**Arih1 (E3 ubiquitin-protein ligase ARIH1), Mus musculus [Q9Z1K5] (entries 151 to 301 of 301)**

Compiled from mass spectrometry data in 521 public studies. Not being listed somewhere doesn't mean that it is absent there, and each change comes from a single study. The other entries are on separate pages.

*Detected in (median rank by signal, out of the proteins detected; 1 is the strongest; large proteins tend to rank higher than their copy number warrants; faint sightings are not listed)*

* dorsal root ganglion | rank 2700 of 7900 (3 studies, 2300 to 2800)
* TtT/GF cells | rank 1300 of 2000 (1 study)
* distal colon | rank 2300 of 6000 (1 study)
* spinal cord neural stem cells | rank 2200 of 5400 (1 study)
* gonadal white adipocytes | rank 2700 of 7600 (1 study)
* calvaria | rank 2100 of 4600 (1 study)
* tibialis anterior muscle | rank 1500 of 2400 (2 studies, 1200 to 1900)
* pancreatic epithelial cells | rank 2300 of 5400 (1 study)
* frontal cortex | rank 2300 of 5400 (2 studies, 2200 to 2400)
* spleen | rank 2600 of 7000 (10 studies, middle half 1900 to 2900)
* small intestine | rank 2400 of 6000 (2 studies, 2100 to 2800)
* gastric epithelial cells | rank 2100 of 4400 (1 study)
* CLU177 cells | rank 2000 of 4100 (1 study)
* bone marrow-derived dendritic cells (Mus musculus with Murine coronavirus) | rank 1600 of 2600 (1 study)
* cortical neurons | rank 2400 of 5800 (6 studies, 1800 to 3500)
* fibroblasts | rank 2600 of 6400 (2 studies, 2500 to 2600)
* T-cell blasts | rank 2100 of 4100 (1 study)
* gastruloids | rank 2300 of 5000 (1 study)
* embryonic stem cells | rank 2300 of 5100 (22 studies, middle half 1800 to 2600)
* muscle satellite cells | rank 1700 of 2700 (1 study)
* cerebral cortex | rank 2600 of 6500 (10 studies, middle half 2200 to 3500)
* liver endothelial cells | rank 2100 of 4100 (1 study)
* lung tumor | rank 2300 of 5000 (2 studies, 2200 to 2400)
* hematopoietic progenitor cells | rank 2600 of 6600 (1 study)
* epididymal white adipose tissue | rank 2600 of 6200 (3 studies, 2400 to 3000)
* spinal cord stem cell cultures | rank 2900 of 7700 (1 study)
* bone marrow monocytes | rank 2100 of 4100 (1 study)
* kidney medullary cells | rank 2100 of 4200 (1 study)
* striatum | rank 2600 of 6100 (6 studies, 2100 to 3200)
* prefrontal cortex | rank 2500 of 5600 (4 studies, 2100 to 2700)
* reprogrammed hepatocytes | rank 2100 of 3800 (1 study)
* bone marrow-derived dendritic cells | rank 1900 of 3200 (1 study)
* heart | rank 2300 of 4700 (16 studies, middle half 2000 to 2600)
* Hoxb8-FL cells | rank 1700 of 2600 (1 study)
* left ventricle | rank 2400 of 4900 (4 studies, 1700 to 2700)
* alveolar macrophages | rank 2100 of 4000 (1 study)
* hepatoma cells | rank 3100 of 8600 (1 study)
* lung | rank 2800 of 6600 (11 studies, middle half 2400 to 3000)
* spinal cord | rank 2500 of 5400 (2 studies, 2100 to 2900)
* MPC3 cells | rank 1700 of 2500 (1 study)
* pancreatic cancer cells | rank 2900 of 7100 (1 study)
* immortalized macrophages | rank 2400 of 4900 (1 study)
* hippocampal neurons | rank 2900 of 7300 (2 studies, 2900 to 3000)
* pluripotent stem cells | rank 2900 of 7000 (1 study)
* LM3 cells | rank 2600 of 5800 (1 study)
* BMA3.1A7 cells | rank 2600 of 5500 (1 study)
* MIN6 cells | rank 2600 of 5600 (2 studies, 1200 to 4100)
* glomeruli | rank 3500 of 9700 (1 study)
* peritoneal mast cells | rank 2400 of 4700 (1 study)
* intestinal epithelial cells | rank 3000 of 7300 (1 study)
* ventral tegmental area | rank 2000 of 3200 (1 study)
* gonadal adipose tissue | rank 2900 of 6400 (1 study)
* nucleus accumbens | rank 2600 of 5400 (1 study)
* Neuro-2a cells | rank 3100 of 7200 (2 studies, 2500 to 3700)
* peritoneal exudate cells | rank 2500 of 4700 (1 study)
* Hoxb8 progenitor cells | rank 2500 of 4800 (1 study)
* KPK cells | rank 2200 of 3700 (1 study)
* colon epithelium (Mus musculus with Citrobacter rodentium) | rank 2900 of 6300 (1 study)
* pancreatic islets | rank 3100 of 7200 (4 studies, 2300 to 4000)
* right ventricle | rank 2600 of 4900 (3 studies, 1600 to 2700)
* brain | rank 2800 of 5800 (27 studies, middle half 2400 to 3000)
* macrophages | rank 2700 of 5500 (2 studies, 2500 to 2900)
* forebrain | rank 3200 of 7600 (1 study)
* circle of Willis | rank 2300 of 4000 (1 study)
* mIMCD-3 cells | rank 2700 of 5100 (2 studies, 2300 to 3000)
* primary hepatocytes | rank 2600 of 4900 (2 studies, 2500 to 2800)
* hippocampus | rank 2600 of 4800 (24 studies, middle half 2200 to 2900)
* J774A.1 cells | rank 2900 of 5900 (1 study)
* cortico-hippocampal neurons | rank 2300 of 3800 (1 study)
* liver | rank 2900 of 5600 (53 studies, middle half 2300 to 3100)
* bone marrow | rank 3000 of 6200 (3 studies, 1500 to 4400)
* cerebellum | rank 3100 of 6700 (4 studies, 2300 to 3900)
* cecum | rank 2500 of 4200 (1 study)
* MEF cells | rank 2800 of 5100 (1 study)
* stomach | rank 3400 of 7700 (3 studies, 2600 to 3400)
* hypothalamus | rank 3200 of 6600 (4 studies, 1800 to 3700)
* cancer-associated fibroblasts | rank 2900 of 5500 (1 study)
* kidney | rank 3200 of 6600 (10 studies, middle half 2900 to 3300)
* primary neurons | rank 3800 of 9200 (1 study)
* GT1-7 cells | rank 2400 of 3700 (1 study)
* cortical cultures | rank 2600 of 4200 (1 study)
* cortical cultures (Mus musculus with Human alphaherpesvirus 1) | rank 2600 of 4100 (1 study)
* hepatocytes | rank 3500 of 7700 (2 studies, 2000 to 5100)
* corpus callosum | rank 2900 of 5100 (2 studies, 2600 to 3200)
* fetal liver HSPCs | rank 2500 of 3800 (1 study)
* astrocytes | rank 3400 of 6800 (2 studies, 3200 to 3600)
* C2C12 myotubes | rank 2500 of 3800 (3 studies, 1900 to 3200)
* subcutaneous white adipose tissue | rank 3200 of 6100 (3 studies, 2700 to 3600)
* subcutaneous adipose tissue | rank 3300 of 6200 (2 studies, 2400 to 4200)
* glomerulus | rank 3300 of 6300 (3 studies, 2300 to 4700)
* Pfa1 cells | rank 2700 of 4100 (1 study)
* Hepa 1-6 cells | rank 3300 of 6100 (2 studies, 3000 to 3700)
* visceral adipose tissue | rank 3400 of 6300 (2 studies, 2600 to 4200)
* glomerular endothelial cells | rank 2700 of 4000 (1 study)
* lung fibroblasts | rank 3600 of 7100 (1 study)
* adipose tissue | rank 3500 of 6500 (1 study)
* brain endothelial cells | rank 3500 of 6400 (2 studies, 3000 to 4000)
* large intestine | rank 3800 of 7300 (1 study)
* cultured hippocampal neurons | rank 3000 of 4400 (1 study)
* dentate gyrus | rank 3200 of 4700 (1 study)
* intestinal organoids | rank 3500 of 5300 (2 studies, 2800 to 4100)
* forearm bone | rank 3800 of 6400 (1 study)
* CGR8 cells | rank 3800 of 6000 (1 study)
* brown adipose tissue | rank 3800 of 6000 (4 studies, 3000 to 4100)
* pancreatic cancer organoids | rank 3500 of 5100 (1 study)
* cortex | rank 4100 of 6700 (1 study)
* femur | rank 4100 of 6200 (1 study)

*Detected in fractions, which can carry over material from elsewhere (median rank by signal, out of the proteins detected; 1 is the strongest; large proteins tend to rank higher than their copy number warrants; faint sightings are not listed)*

* primary myoblasts, cytoplasm | rank 630 of 3800 (1 study)
* MH-S cells, extracellular vesicles | rank 710 of 4300 (1 study)
* bone marrow, membranes | rank 1200 of 8500 (1 study)
* brain endothelial cells, extracellular vesicles | rank 1100 of 4900 (1 study)
* bone marrow, cytoplasm | rank 1400 of 7300 (1 study)
* gastrocnemius muscle, soluble fraction | rank 1100 of 4300 (1 study)
* embryonic stem cells, chromatin | rank 1700 of 7900 (1 study)
* bone marrow neutrophils, neutrophil extracellular traps | rank 1300 of 4600 (1 study)
* C2C12 cells, cytoplasm | rank 1700 of 6900 (1 study)
* heart left ventricle, soluble fraction | rank 1600 of 5500 (1 study)
* hippocampus, cytosol | rank 2200 of 7800 (1 study)
* cerebral cortex, cytosol | rank 2300 of 8200 (1 study)
* brain microvessels, microvascular fragments | rank 2500 of 9100 (1 study)

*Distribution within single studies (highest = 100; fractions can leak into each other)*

* thymus 100, spleen 74, lung 13
* 4-cell embryo 100, late 2-cell embryo 94, 8-cell embryo 89, MII oocytes 79, down to blastocyst 37
* skeletal muscle 100, small intestine 76, spleen 58, lung 58, down to large intestine 37
* paw skin 100, sciatic nerve 88, dorsal root ganglion 51, dorsal spinal cord 46
* fractions of neural stem cells: cytosol 100, whole 55, nucleus 20
* fractions of 4T1 cells: large extracellular vesicles 100, 2800 g pellet 78, small extracellular vesicles 65, blebbisomes 36, down to motile vesicles 10

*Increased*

* immortalized mouse macrophages with CRISPR MARCKS knockout | LPS (6 h) vs untreated, in MARCKS knockout cells | 1.7-fold (n=3)
* kidney of adult mice | unilateral ureteral obstruction vs sham operation | quantified only in UUO (n=5)
* mouse NIH-3T3 fibroblasts | valinomycin with oleic acid vs valinomycin alone | quantified only in Valinomycin + oleic acid (n=3)
* oocytes isolated from mouse ovaries | postnatal day 5 vs day 2 | 2.7-fold (n=6)
* sorted male germ cells from mouse testis | round spermatids vs late diplotene spermatocytes | 2.6-fold (n=3)

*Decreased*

* blastocysts from C57BL/6J female x PWK/PhJ male mice, cultured in vitro from 8-cell embryos vs full-grown oocytes of C57BL/6J female mice | blastocyst vs full-grown oocyte | 2.3-fold (n=2)
* EpCAM+ colonic epithelial cells sorted from distal colon of C57BL/6 mice | wild-type C. rodentium-attached cells (6 dpi) vs uninfected | 1.6-fold (n=3)
* EpCAM+ colonic epithelial cells sorted from distal colon of C57BL/6 mice | CRM12 C. rodentium-attached cells (6 dpi) vs uninfected | 1.5-fold (n=3)
* EpCAM+ colonic epithelial cells sorted from distal colon of C57BL/6 mice | C. rodentium-attached vs non-attached cells, CRM12 infection at 6 dpi | 1.3-fold (n=3)
* mouse embryonic fibroblasts and early iPSC colonies during reprogramming with Yamanaka factors | CYLD-deficient vs wild-type, day 3 of reprogramming | 1.8-fold (n=3)
* mouse embryonic fibroblasts and early iPSC colonies during reprogramming with Yamanaka factors | CYLD-deficient vs wild-type, day 4 of reprogramming | 2.3-fold (n=3)
* gastrocnemius muscle of adult male mice | COX10 knockout vs wild type | 1.8-fold (n=3)
* matrix vesicles isolated from extracellular matrix of MC3T3-E1 mouse osteoblast cultures | day 21 vs day 7 of osteogenic differentiation | 2-fold (n=3)
* oocyte-like cells (mini-oocytes) induced in culture from mouse embryonic stem cells vs fully grown oocytes collected from ovaries of mice | 4F mini-oocytes (day 21) vs in vivo fully grown oocytes | 2.7-fold (n=3)
* oocyte-like cells (mini-oocytes) induced in culture from mouse embryonic stem cells vs fully grown oocytes collected from ovaries of mice | 8F mini-oocytes (day 21) vs in vivo fully grown oocytes | 2.2-fold (n=3)
* testis of 11-month-old male mice | human aromatase overexpression (AROM+) vs wild type | 1.7-fold (n=3)
* testes of adult mice | Mov10l1 conditional knockout vs littermate control | 2.7-fold (n=5)

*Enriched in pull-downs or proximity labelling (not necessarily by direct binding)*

* anti-GR ChIP pull-downs from mouse embryonic fibroblasts | anti-GR pull-down vs IgG pull-down, in wild-type cells | quantified only in wild-type GR (n=3)
* pull-downs with biotinylated peptides from sciatic nerve axoplasm of mice | R3 peptide pull-down vs A3 control peptide pull-down | quantified only in R3 peptide (n=3)
* pull-downs with biotinylated peptides from sciatic nerve axoplasm of mice | R4 peptide pull-down vs N4 control peptide pull-down | 14-fold (n=3)

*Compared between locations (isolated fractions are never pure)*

* extracellular vesicles from mouse 4T1 breast cancer cells | MoVes vs small EVs | 5.7-fold lower (n=3)
* extracellular vesicles from mouse 4T1 breast cancer cells | MoVes vs large EVs | 11-fold lower (n=3)
* mouse neural stem cells | nucleus vs whole cell input | 2.9-fold lower (n=4)
* mouse neural stem cells | nucleus vs cytosol | 5.3-fold lower (n=4)
* Mus musculus T-cell blasts | exosomes vs parental cell lysate | 2-fold lower (n=3)